## Pseudomonas aeruginosa Tryptophan 2,3-dioxygenase (kynA)

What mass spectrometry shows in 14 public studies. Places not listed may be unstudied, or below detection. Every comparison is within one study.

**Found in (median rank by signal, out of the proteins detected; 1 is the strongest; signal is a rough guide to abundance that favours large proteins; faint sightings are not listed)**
  cultured cells (Pseudomonas aeruginosa with Pseudomonas phage WCHPA-P1); rank 1100 of 3400 (1 study)
  cultured cells (Pseudomonas aeruginosa with Pseudomonas phage phiKZ); rank 1100 of 3000 (2 studies, 620 to 1600)
  pellicle biofilm; rank 880 of 1800 (1 study)
  cultured cells; rank 1200 of 2900 (12 studies, middle half 920 to 1600)
  intracellular in epithelial cells (Pseudomonas aeruginosa with Homo sapiens); rank 1900 of 4200 (1 study)

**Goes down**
  hydrogen peroxide (2 h) vs untreated 2 h control — Pseudomonas aeruginosa clinical isolate LESB58 grown in cation-adjusted Mueller-Hinton broth — 1.5-fold (n=4)
  nutrient-replete growth vs 48 h nitrogen starvation — Pseudomonas aeruginosa UCBPP-PA14 cells in MOPS minimal medium — 2.1-fold (n=4)